== M18AAP – Aspartyl aminopeptidase, Plasmodium falciparum ==

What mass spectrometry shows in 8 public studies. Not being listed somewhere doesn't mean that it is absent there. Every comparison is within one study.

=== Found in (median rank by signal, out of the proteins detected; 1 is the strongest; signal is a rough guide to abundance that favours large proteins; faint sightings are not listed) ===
- cultured cells: #180 of 3800 (2 studies, 100 to 270)
- ookinetes: #180 of 1400 (1 study)
- asexual blood stage (Plasmodium falciparum with Homo sapiens): #550 of 5900 (1 study)
- stage V gametocytes: #370 of 2300 (1 study)
- gametocytes: #830 of 3300 (2 studies, 70 to 1600)

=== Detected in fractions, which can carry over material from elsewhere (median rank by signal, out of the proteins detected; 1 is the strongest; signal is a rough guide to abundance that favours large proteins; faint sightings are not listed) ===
- gametocytes, 25-35% sucrose fraction: #26 of 1600 (1 study)
- gametocytes, 35-45% sucrose fraction: #160 of 1700 (1 study)
- gametocytes, 45-60% sucrose fraction: #190 of 1700 (1 study)

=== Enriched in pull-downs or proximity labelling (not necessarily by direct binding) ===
- streptavidin pull-downs from schizont-stage Plasmodium falciparum NF54 parasites cultured in human erythrocytes; PfSAMS-GFP-BirA pull-down vs wild-type NF54 control pull-down: 6.7× (n=3)